Title: met-2 – Histone-lysine N-methyltransferase met-2, Caenorhabditis elegans

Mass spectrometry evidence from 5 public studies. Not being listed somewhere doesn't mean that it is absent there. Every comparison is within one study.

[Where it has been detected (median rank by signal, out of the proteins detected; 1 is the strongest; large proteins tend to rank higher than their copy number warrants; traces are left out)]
young adult — no. 2200 of 5400 (1 study)
whole animal — no. 3300 of 5200 (2 studies, 2800 to 3700)

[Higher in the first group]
whole adult C. elegans worms | day 5 vs day 1 of adulthood, wild type | 9.1-fold (n=4)

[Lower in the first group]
embryo extracts of C. elegans expressing GFP-tagged SNA-2 and auxin-degron-tagged SNA-3 | 5-Ph-IAA-AM (SNA-3 degron depletion) vs DMSO | 1.9-fold (n=2)
whole adult C. elegans worms | daf-2(e1370) vs wild type, both at day 15 of adulthood | quantified only in WT day 15 (n=4)

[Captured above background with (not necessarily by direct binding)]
streptavidin pull-downs from Caenorhabditis elegans worms | UFD-3 TurboID pull-down vs no TurboID control | quantified only in UFD-3 TurboID (n=3)